## Myosin light chain 3 (MYL3), Sus scrofa [ENSSSCP00000012076]

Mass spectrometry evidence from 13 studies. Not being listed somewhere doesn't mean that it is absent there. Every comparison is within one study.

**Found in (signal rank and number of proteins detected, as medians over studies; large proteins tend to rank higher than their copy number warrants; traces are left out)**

- right ventricle: no. 12 of 5000 (1 study)
- heart left ventricle: no. 10 of 2400 (2 studies, 7 to 12)
- left ventricle: no. 16 of 5000 (1 study)
- skeletal muscle: no. 11 of 780 (1 study)
- longissimus dorsi muscle: no. 31 of 5100 (1 study)
- fermented sausage (Sus scrofa with Lactococcus lactis): no. 32 of 1900 (1 study)
- skeletal muscle: no. 40 of 1900 (2 studies, 26 to 53)
- left atrium: no. 100 of 5200 (1 study)
- heart: no. 71 of 2400 (1 study)
- right atrium: no. 110 of 5200 (1 study)
- heart: no. 280 of 1400 (1 study)
- pancreatic ductal organoids: no. 740 of 8300 (1 study)
- pancreas: no. 1600 of 6500 (2 studies, 1500 to 1800)

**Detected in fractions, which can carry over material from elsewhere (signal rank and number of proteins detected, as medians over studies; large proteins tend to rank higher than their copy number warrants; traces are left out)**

- heart, extracellular matrix: no. 65 of 530 (1 study)

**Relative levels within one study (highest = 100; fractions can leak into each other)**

- right ventricle 100, left ventricle 86, right atrium 22, left atrium 19

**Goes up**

- longissimus dorsi muscle of large-body Lijiang pigs | 6 months vs 0 months old, large-body Lijiang pigs | 4.9-fold (n=3)
- longissimus dorsi muscle of small-body Lijiang pigs | 6 months vs 0 months old, small-body Lijiang pigs | 2-fold (n=3)

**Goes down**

- skeletal muscle (tibialis cranialis) of 3.5-month-old pigs | Duchenne muscular dystrophy model (DMD exon 52 deletion) vs wild type | 8.3-fold (n=3)

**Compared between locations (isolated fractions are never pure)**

- heart tissue biopsies of pigs | left atrium vs left ventricle | 3.9-fold lower (n=3)
- heart tissue biopsies of pigs | right atrium vs right ventricle | 3.9-fold lower (n=3)